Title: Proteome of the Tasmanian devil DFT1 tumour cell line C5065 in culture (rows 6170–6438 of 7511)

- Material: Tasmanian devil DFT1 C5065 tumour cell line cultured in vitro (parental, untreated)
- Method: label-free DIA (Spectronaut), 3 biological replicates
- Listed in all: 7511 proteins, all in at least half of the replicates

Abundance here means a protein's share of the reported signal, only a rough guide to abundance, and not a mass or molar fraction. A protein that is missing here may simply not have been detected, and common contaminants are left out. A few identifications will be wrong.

RING-type E3 ubiquitin transferase (TRIM3): 6 ppm; Non-SMC condensin II complex subunit G2 (NCAPG2): 6 ppm; Potassium channel tetramerization domain containing 9 (KCTD9): 6 ppm; Single-strand-selective monofunctional uracil-DNA glycosylase 1 (SMUG1): 6 ppm; Ubiquitin carboxyl-terminal hydrolase (USP3): 6 ppm; MYND-type domain-containing protein (PDCD2): 6 ppm; Aprataxin (APTX): 5.9 ppm; Zinc finger CCHC-type containing 17 (ZCCHC17): 5.9 ppm; Adaptor related protein complex 5 subunit zeta 1 (AP5Z1): 5.9 ppm; C4H2-type domain-containing protein (ZC4H2): 5.9 ppm; DNA helicase (CHD3): 5.9 ppm; Large ribosomal subunit protein mL43 (MRPL43): 5.9 ppm; non-specific protein-tyrosine kinase (PTK2B): 5.9 ppm; FAST kinase domains 1 (FASTKD1): 5.9 ppm; Dynein 2 intermediate chain 1 (DYNC2I1): 5.9 ppm; GPI ethanolamine phosphate transferase 3 (PIGO): 5.9 ppm; Tetratricopeptide repeat protein 39B (TTC39B): 5.9 ppm; E74 like ETS transcription factor 2 (ELF2): 5.9 ppm; RNA polymerase II subunit D (POLR2D): 5.9 ppm; [histone H3]-trimethyl-L-lysine(4) demethylase (KDM5B): 5.9 ppm; FERM domain-containing protein (FRMD6): 5.9 ppm; Protein BANP (BANP): 5.9 ppm; BTB domain-containing protein (KBTBD7): 5.9 ppm; Alsin Rho guanine nucleotide exchange factor ALS2 (ALS2): 5.9 ppm; Integrin alpha FG-GAP repeat containing 1 (ITFG1): 5.9 ppm.
RPTOR independent companion of MTOR complex 2 (RICTOR): 5.9 ppm; Ribonuclease P protein subunit p20 (POP7): 5.9 ppm; Sp2 transcription factor (SP2): 5.9 ppm; EF-hand domain-containing protein (MCFD2): 5.8 ppm; Limb and CNS expressed 1 like (LIX1L): 5.8 ppm; Mitochondrial translation release factor 1 like (MTRF1L): 5.8 ppm; BTB domain-containing protein (ABTB3): 5.8 ppm; WD repeat domain 13 (WDR13): 5.8 ppm; Tyrosine-protein phosphatase non-receptor type (PTPN6): 5.8 ppm; Histamine N-methyltransferase (HNMT): 5.8 ppm; Protein kinase domain-containing protein (LOC100919463): 5.8 ppm; Piwi like RNA-mediated gene silencing 1 (LOC100935365): 5.8 ppm; NADH dehydrogenase [ubiquinone] 1 beta subcomplex subunit 7 (NDUFB7): 5.8 ppm; Cytochrome b5 reductase 4 (CYB5R4): 5.8 ppm; Glycoprotein-N-acetylgalactosamine 3-beta-galactosyltransferase 1 (C1GALT1): 5.8 ppm; Coiled-coil domain containing 186 (CCDC186): 5.8 ppm; WAS/WASL interacting protein family member 1 (WIPF1): 5.8 ppm; [histone H3]-trimethyl-L-lysine(27) demethylase (KDM6A): 5.8 ppm; 1-phosphatidylinositol 4,5-bisphosphate phosphodiesterase (PLCB1): 5.8 ppm; Transmembrane protein 41A (TMEM41A): 5.8 ppm; Alpha-1,3-glucosyltransferase (ALG6): 5.8 ppm; GRB2 associated regulator of MAPK1 subtype 1 (GAREM1): 5.8 ppm; Palmitoyltransferase (ZDHHC15): 5.8 ppm; Ig-like domain-containing protein (CD276): 5.8 ppm; RNA/RNP complex-1-interacting phosphatase (DUSP11): 5.8 ppm.
Metallo-beta-lactamase domain-containing protein 1 (MBLAC1): 5.8 ppm; Nuclear transcription factor, X-box binding 1 (NFX1): 5.8 ppm; ERCC excision repair 5, endonuclease (ERCC5): 5.8 ppm; RNA binding motif protein 4 (LOC100922849): 5.8 ppm; Syntaxin binding protein 4 (STXBP4): 5.8 ppm; Membrane metalloendopeptidase (MME): 5.8 ppm; Kelch like family member 18 (KLHL18): 5.8 ppm; Phosphatase and actin regulator 4 (PHACTR4): 5.8 ppm; THAP domain containing 11 (THAP11): 5.8 ppm; Eukaryotic elongation factor 2 kinase (EEF2K): 5.8 ppm; F-box and WD repeat domain containing 8 (FBXW8): 5.8 ppm; Mitochondrial rRNA methyltransferase 2 (MRM2): 5.8 ppm; RNA pseudouridine synthase D4 (RPUSD4): 5.8 ppm; R3H domain-containing protein (R3HDM4): 5.8 ppm; Uncharacterized protein (LOC100925748): 5.7 ppm; CWF19 like cell cycle control factor 2 (CWF19L2): 5.7 ppm; alpha-1,2-Mannosidase (MAN1A2): 5.7 ppm; RING-type E3 ubiquitin transferase (RNF167): 5.7 ppm; Attractin (ATRN): 5.7 ppm; MPV17 mitochondrial inner membrane protein like 2 (MPV17L2): 5.7 ppm; ArfGAP with GTPase domain, ankyrin repeat and PH domain 1 (AGAP1): 5.7 ppm; Cadherin 4 (CDH4): 5.7 ppm; Integrin subunit alpha 4 (ITGA4): 5.7 ppm; Caspase 2 (CASP2): 5.7 ppm; SH2 domain containing adaptor protein B (SHB): 5.7 ppm.
Regulator of G protein signaling 6 (RGS6): 5.7 ppm; Inositol hexakisphosphate and diphosphoinositol-pentakisphosphate kinase (PPIP5K1): 5.7 ppm; Histone-lysine N-methyltransferase (KMT2A): 5.7 ppm; Ethanolamine kinase 1 (ETNK1): 5.7 ppm; Sarcoglycan delta (SGCD): 5.7 ppm; Uncharacterized protein (CARNS1): 5.7 ppm; Abhydrolase domain containing 13 (ABHD13): 5.7 ppm; Nuclear factor of activated T cells 3 (NFATC3): 5.7 ppm; Calmodulin-lysine N-methyltransferase (CAMKMT): 5.7 ppm; Zinc finger and BTB domain containing 43 (ZBTB43): 5.7 ppm; Growth arrest specific 7 (GAS7): 5.7 ppm; Spermatogenesis associated 13 (SPATA13): 5.7 ppm; Dihydrouridine synthase 2 (DUS2): 5.7 ppm; Zinc finger protein 143 (ZNF143): 5.7 ppm; Hermansky-Pudlak syndrome 3 protein homolog (HPS3): 5.7 ppm; Ubiquitin carboxyl-terminal hydrolase (USP44): 5.7 ppm; SRY-box transcription factor 2 (SOX2): 5.7 ppm; HEAT repeat-containing protein 6 (HEATR6): 5.7 ppm; Solute carrier family 25 member 46 (SLC25A46): 5.7 ppm; Nuclear transcription factor, X-box binding like 1 (NFXL1): 5.7 ppm; GRAM domain containing 2B (GRAMD2B): 5.7 ppm; PID domain-containing protein (CCM2): 5.7 ppm; Heme binding protein 1 (HEBP1): 5.7 ppm; E3 ubiquitin-protein ligase UHRF (UHRF1): 5.6 ppm; Fibulin-1 (FBLN1): 5.6 ppm.
Serine/threonine-protein phosphatase (PPP3CC): 5.6 ppm; Uronyl 2-sulfotransferase (UST): 5.6 ppm; DNA polymerase subunit gamma-1 (POLG): 5.6 ppm; NCK associated protein 5 like (NCKAP5L): 5.6 ppm; Mediator of RNA polymerase II transcription subunit 9 (MED9): 5.6 ppm; Peroxisomal trans-2-enoyl-CoA reductase (PECR): 5.6 ppm; Histone-lysine N-methyltransferase EZH2 (EZH2): 5.6 ppm; Pleckstrin and Sec7 domain containing 4 (PSD4): 5.6 ppm; RING-type E3 ubiquitin transferase (RC3H1): 5.6 ppm; Metabolism of cobalamin associated A (MMAA): 5.6 ppm; Ubiquitin associated protein 1 (UBAP1): 5.6 ppm; Interferon regulatory factor 2 (IRF2): 5.6 ppm; HMG-box containing 4 (HMGXB4): 5.6 ppm; Ubiquitin specific peptidase 25 (USP25): 5.6 ppm; Copper transport protein (SLC31A1): 5.6 ppm; ATP binding cassette subfamily B member 10 (ABCB10): 5.6 ppm; Palmdelphin (PALMD): 5.5 ppm; GRB2 associated binding protein 2 (GAB2): 5.5 ppm; Muscleblind like splicing regulator 2 (MBNL2): 5.5 ppm; BAG cochaperone 4 (BAG4): 5.5 ppm; Probable RNA-binding protein 46 (RBM46): 5.5 ppm; Nedd4 family interacting protein 2 (NDFIP2): 5.5 ppm; Large ribosomal subunit protein uL30m (MRPL30): 5.5 ppm; RNA pseudouridine synthase domain containing 2 (RPUSD2): 5.5 ppm; Ring finger protein 122 (RNF122): 5.5 ppm.
Zinc finger protein 385A (ZNF385A): 5.5 ppm; Rho GTPase activating protein 32 (ARHGAP32): 5.5 ppm; Interferon gamma receptor 1 (IFNGR1): 5.5 ppm; Calcium channel flower domain containing 1 (CACFD1): 5.5 ppm; Ankyrin repeat domain 40 (ANKRD40): 5.5 ppm; Palmitoyltransferase (ZDHHC5): 5.5 ppm; RING-type E3 ubiquitin transferase (TRIM36): 5.5 ppm; BMP2 inducible kinase (BMP2K): 5.5 ppm; BUB1 mitotic checkpoint serine/threonine kinase B (BUB1B): 5.5 ppm; Forkhead box protein G1 (FOXG1): 5.5 ppm; Trinucleotide repeat containing adaptor 6B (TNRC6B): 5.5 ppm; TTC3/DZIP3/RBM44-like helical domain-containing protein (RBM44): 5.5 ppm; receptor protein-tyrosine kinase (EPHB4): 5.5 ppm; Terminal nucleotidyltransferase 2 (TENT2): 5.5 ppm; Cyclin dependent kinase 18 (CDK18): 5.5 ppm; Sorting nexin 15 (SNX15): 5.5 ppm; C2H2 AKAP95-type domain-containing protein (LOC100927166): 5.5 ppm; Nonsense-mediated mRNA decay factor (SMG7): 5.5 ppm; ADP ribosylation factor related protein 1 (ARFRP1): 5.5 ppm; Lipoprotein lipase (LPL): 5.4 ppm; ubiquitinyl hydrolase 1 (OTUB2): 5.4 ppm; Diacylglycerol kinase (DGKE): 5.4 ppm; GRIP and coiled-coil domain containing 1 (GCC1): 5.4 ppm; TNF alpha induced protein 2 (TNFAIP2): 5.4 ppm; Serine incorporator 3 (SERINC3): 5.4 ppm.
SH3 domain-binding protein 5 (SH3BP5): 5.4 ppm; Kinesin motor domain-containing protein (KIF1C): 5.4 ppm; Golgi membrane protein 2 (GOLM2): 5.4 ppm; Major facilitator superfamily domain containing 6 (MFSD6): 5.4 ppm; Collagen type VI alpha 1 chain (COL6A1): 5.4 ppm; Carbohydrate deacetylase (YDJC): 5.4 ppm; Agrin (AGRN): 5.4 ppm; NDRG family member 4 (NDRG4): 5.4 ppm; Frizzled-2 (FZD2): 5.4 ppm; RecF/RecN/SMC N-terminal domain-containing protein (A0A7N4PAK2): 5.4 ppm; Sorting nexin 29 (SNX29): 5.4 ppm; BCL9 like (BCL9L): 5.4 ppm; Transmembrane protein 222 (TMEM222): 5.4 ppm; Centrosomal protein of 44 kDa (CEP44): 5.4 ppm; WD repeat containing, antisense to TP73 (WRAP73): 5.4 ppm; PBX/knotted 1 homeobox 2 (PKNOX2): 5.4 ppm; non-specific serine/threonine protein kinase (MARK1): 5.4 ppm; Phospholipid-transporting ATPase (ATP11B): 5.4 ppm; Regulatory factor X associated ankyrin containing protein (RFXANK): 5.4 ppm; Centrosomal protein 41 (CEP41): 5.4 ppm; Dual specificity protein phosphatase (DUSP9): 5.4 ppm; Kelch like family member 8 (KLHL8): 5.4 ppm; receptor protein-tyrosine kinase (DDR2): 5.4 ppm; LTO1 maturation factor of ABCE1 (LTO1): 5.4 ppm; ATP binding cassette subfamily C member 4 (ABCC4): 5.4 ppm.
Importin 8 (IPO8): 5.4 ppm; Chromobox 2 (CBX2): 5.4 ppm; Multivesicular body subunit 12A (MVB12A): 5.4 ppm; Crystallin beta-gamma domain containing 1 (CRYBG1): 5.3 ppm; Pyroglutamyl-peptidase I (PGPEP1): 5.3 ppm; RNase NYN domain-containing protein (KHNYN): 5.3 ppm; Angiopoietin like 4 (ANGPTL4): 5.3 ppm; E3 ubiquitin-protein ligase (RNF146): 5.3 ppm; Apoptosis inducing factor mitochondria associated 2 (AIFM2): 5.3 ppm; Rap guanine nucleotide exchange factor 1 (RAPGEF1): 5.3 ppm; F-box and leucine rich repeat protein 15 (FBXL15): 5.3 ppm; Cytosolic arginine sensor for mTORC1 subunit 2 (CASTOR2): 5.3 ppm; Metabolism of cobalamin associated D (MMADHC): 5.3 ppm; Dynein 2 intermediate chain 2 (DYNC2I2): 5.3 ppm; Hermansky-Pudlak syndrome 5 protein homolog (HPS5): 5.3 ppm; fatty acid amide hydrolase (FAAH2): 5.3 ppm; Palmitoyltransferase (ZDHHC21): 5.3 ppm; WD repeat domain 59 (WDR59): 5.3 ppm; Cold shock domain containing C2 (CSDC2): 5.3 ppm; Chromosome 16 open reading frame 87 (C16orf87): 5.3 ppm; Elongation of very long chain fatty acids protein 5 (ELOVL5): 5.3 ppm; dolichyl-phosphate-mannose--protein mannosyltransferase (TMTC2): 5.3 ppm; FA complementation group D2 (FANCD2): 5.3 ppm; Peptidyl-prolyl cis-trans isomerase (PPIC): 5.3 ppm; RGS domain-containing protein (AKAP10): 5.3 ppm.
RCR-type E3 ubiquitin transferase (MYCBP2): 5.3 ppm; Zinc finger protein 280D (ZNF280D): 5.3 ppm; Angiomotin like 2 (AMOTL2): 5.3 ppm; Myosin IB (MYO1B): 5.3 ppm; RING-type E3 ubiquitin transferase (ZNF598): 5.3 ppm; SUMO specific peptidase 6 (SENP6): 5.3 ppm; Transient receptor potential cation channel subfamily V member 4 (TRPV4): 5.3 ppm; Vav guanine nucleotide exchange factor 2 (VAV2): 5.3 ppm; Adhesion G protein-coupled receptor L2 (ADGRL2): 5.3 ppm; Ribonuclease T2 (RNASET2): 5.3 ppm; Latent transforming growth factor beta binding protein 3 (A0A7N4P2D4): 5.2 ppm; Tudor domain-containing protein 7 (TDRD7): 5.2 ppm; Mothers against decapentaplegic homolog (SMAD4): 5.2 ppm; N-acylglucosamine 2-epimerase (RENBP): 5.2 ppm; Carboxymethylenebutenolidase homolog (CMBL): 5.2 ppm; Inactive rhomboid protein (RHBDF1): 5.2 ppm; Mis18 domain-containing protein (MIS18A): 5.2 ppm; Fibroblast growth factor receptor substrate 2 (FRS2): 5.2 ppm; R3H domain containing 1 (R3HDM1): 5.2 ppm; Acyl-CoA synthetase medium chain family member 3 (ACSM3): 5.2 ppm; arylamine N-acetyltransferase (LOC100919466): 5.2 ppm; RING-type E3 ubiquitin transferase (MIB1): 5.2 ppm; Uncharacterized protein (ARL13B): 5.2 ppm; RecF/RecN/SMC N-terminal domain-containing protein (G3VLM8): 5.2 ppm; Ral GEF with PH domain and SH3 binding motif 2 (RALGPS2): 5.2 ppm.
Molybdate-anion transporter (MFSD5): 5.2 ppm; ATPase family AAA domain containing 2 (ATAD2): 5.2 ppm; BTB domain containing 1 (BTBD1): 5.2 ppm; Zinc finger and BTB domain containing 21 (ZBTB21): 5.2 ppm; Notch receptor 3 (NOTCH3): 5.2 ppm; GDP/GTP exchange factor Sec2 N-terminal domain-containing protein (RAB3IP): 5.1 ppm; Staufen double-stranded RNA binding protein 2 (STAU2): 5.1 ppm; CBY1 interacting BAR domain containing 1 (CIBAR1): 5.1 ppm; Anoctamin (ANO8): 5.1 ppm; Anti-silencing function 1B histone chaperone (ASF1B): 5.1 ppm; Tetratricopeptide repeat domain 28 (TTC28): 5.1 ppm; Mitochondrial ribosomal protein L20 (MRPL20): 5.1 ppm; Tectonin beta-propeller repeat-containing protein 1 (TECPR1): 5.1 ppm; Methenyltetrahydrofolate synthase domain-containing protein (MTHFSD): 5.1 ppm; Transcription initiation factor TFIID subunit 12 (TAF12): 5.1 ppm; NFKB inhibitor epsilon (NFKBIE): 5.1 ppm; Sialic acid acetylesterase (SIAE): 5.1 ppm; MIR domain-containing protein (SDF2L1): 5.1 ppm; Fatty acid desaturase 2 (FADS2): 5.1 ppm; RING-type E3 ubiquitin transferase (RNF170): 5.1 ppm; Rad50/SbcC-type AAA domain-containing protein (A0A7N4PJV4): 5.1 ppm; HIT-type domain-containing protein (ZNHIT3): 5.1 ppm; Cystathionine beta-synthase (CBS): 5.1 ppm; Myocyte enhancer factor 2C (MEF2C): 5.1 ppm; Serine/threonine-protein kinase ULK3 (ULK3): 5.1 ppm.
WD repeat domain 81 (WDR81): 5.1 ppm; Vitrin (VIT): 5.1 ppm; Lysine demethylase 1B (KDM1B): 5.1 ppm; CTD nuclear envelope phosphatase 1 (CTDNEP1): 5.1 ppm; Apolipoprotein B (APOB): 5.1 ppm; FYVE, RhoGEF and PH domain containing 4 (FGD4): 5.1 ppm; C2H2-type domain-containing protein (ZNF672): 5.1 ppm; Origin recognition complex subunit 5 (ORC5): 5.1 ppm; Cell division cycle associated 3 (LOC116420621): 5.1 ppm; Replication stress response regulator SDE2 (SDE2): 5.1 ppm; Vps72/YL1 C-terminal domain-containing protein (INO80C): 5.1 ppm; N-lysine methyltransferase SETD6 (SETD6): 5.1 ppm; Mitogen-activated protein kinase kinase kinase kinase 3 (MAP4K3): 5.1 ppm; A-kinase anchoring protein 9 (AKAP9): 5.1 ppm; ELMO domain containing 2 (ELMOD2): 5.1 ppm; Zinc finger CCCH-type containing 12C (ZC3H12C): 5.1 ppm; Helicase with zinc finger (HELZ): 5.1 ppm; ERCC1-like central domain-containing protein (ERCC1): 5.1 ppm; RAB11 family interacting protein 1 (RAB11FIP1): 5.1 ppm.